# Caenorhabditis elegans C27B7.5 CCHC-type domain-containing protein

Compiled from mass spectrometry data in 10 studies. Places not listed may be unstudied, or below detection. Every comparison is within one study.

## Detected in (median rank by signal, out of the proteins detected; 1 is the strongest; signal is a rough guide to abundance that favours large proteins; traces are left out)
- gonad  #880 of 2500 (1 study)
- young adult  #1300 of 5400 (1 study)
- whole organism  #1900 of 4100 (4 studies, 1300 to 2300)
- whole animal  #2900 of 6000 (1 study)
- whole body  #2800 of 4900 (2 studies, 2800 to 2900)

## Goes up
- adult day 10 vs adult day 1, in single whole adult Caenorhabditis elegans worms: 1.9× (n=10)
- adult day 10 vs adult day 5, in single whole adult Caenorhabditis elegans worms: 2.4× (n=10)

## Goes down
- adult day 12 vs adult day 2, both control RNAi, in whole adult Caenorhabditis elegans worms fed E. coli HT115: 1.9× (n=5)

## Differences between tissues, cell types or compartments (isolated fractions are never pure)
- gonad vs intestine, tissue pooled from five worms, in Caenorhabditis elegans: 14× higher (n=4)